Sugar phosphates, nucleotides and organic acids in human right ventricular myocardium from non-diseased donor hearts

Right ventricular muscle from the lateral wall of healthy human donor hearts was collected before circulatory death and snap-frozen. Polar metabolites were measured by targeted amide-column LC-MS/MS. The panel covers central carbon metabolism, nucleotides, acyl-CoAs and assorted organic acids.

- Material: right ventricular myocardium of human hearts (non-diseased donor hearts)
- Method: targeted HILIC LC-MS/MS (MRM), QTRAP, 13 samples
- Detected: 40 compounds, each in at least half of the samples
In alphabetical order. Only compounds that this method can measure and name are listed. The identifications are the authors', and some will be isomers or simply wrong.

2-Hydroxy-2-methylbutyric acid; 2-Hydroxyglutaric acid; 3-Methyl-2-oxobutyric acid: found in 12 of 13; 3-Ureidopropionic acid; 4-Aminobenzoic acid; Acetyl-CoA; ADP; ATP; Biotin; Cholesterol sulfate.
Citraconic acid; Deoxycholic acid; Erythrose 4-phosphate; Fructose 1,6-bisphosphate; Fructose 6-phosphate; Glucose; Glucose 6-phosphate; Glyceraldehyde; Guanidoacetic acid; Homocysteic acid: found in 12 of 13.
Hydroxyisocaproic acid; Inosine; Kynurenine; Lactic acid; Malonic acid; Malonyl-CoA; Mevalonic acid; N-Acetylalanine; N-Carbamoylaspartic acid; Nicotinamide: found in 11 of 13.
Oxaloacetic acid; Phenyllactic acid: found in 11 of 13; Pyroglutamic acid; S-Adenosylhomocysteine; Succinic acid; Taurodeoxycholic acid; Thymidine; UDP; Uracil: found in 11 of 13; Xanthurenic acid.

The list reflects the assay panel, which covers glycolysis, the energy nucleotides ATP and ADP, and the fatty acid synthesis intermediate malonyl-CoA. Deoxycholic and taurodeoxycholic acid are bile acids of gut-microbial origin that reach the heart through the circulation.